# Staphylococcus aureus Uncharacterized peptidase SAUSA300_1654 (SAUSA300_1654)

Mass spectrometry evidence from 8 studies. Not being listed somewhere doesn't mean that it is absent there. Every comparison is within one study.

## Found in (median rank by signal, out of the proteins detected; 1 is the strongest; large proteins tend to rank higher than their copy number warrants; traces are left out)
- cultured cells: no. 420 of 1400 (7 studies, 300 to 710)

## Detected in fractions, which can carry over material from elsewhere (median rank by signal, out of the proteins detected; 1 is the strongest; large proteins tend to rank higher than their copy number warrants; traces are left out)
- cultured cells, culture medium: no. 140 of 500 (1 study)

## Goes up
- 6 h vs 3 h of growth — cells of Staphylococcus aureus USA300 LAC grown in TSB — 1.8× (n=4)
- 16 h vs 3 h of growth — cells of Staphylococcus aureus USA300 LAC grown in TSB — 3.3× (n=4)
- cefazolin (16 µg/mL) vs untreated — Staphylococcus aureus USA300 JE2 cultures in BHI broth — 1.6× (n=3)
- growth in milk vs growth on BHI — Staphylococcus aureus JE2 (MRSA) cultures grown on agar — 1.6× (n=5)
- growth in milk vs growth on bovine serum — Staphylococcus aureus JE2 (MRSA) cultures grown on agar — 1.7× (n=5)